# Danio rerio prkacab, cAMP-dependent protein kinase

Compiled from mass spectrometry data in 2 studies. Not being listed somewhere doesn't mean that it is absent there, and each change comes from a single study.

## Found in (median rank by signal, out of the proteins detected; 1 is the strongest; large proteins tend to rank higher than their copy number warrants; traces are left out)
* heart  #540 of 1200 (1 study)
* PAC2 cells  #3800 of 6400 (1 study)

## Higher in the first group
* zebrafish PAC2 embryonic cell line cultured cells; day 18 (early stationary phase) vs day 7 (mid-exponential phase): 1.7x (n=3)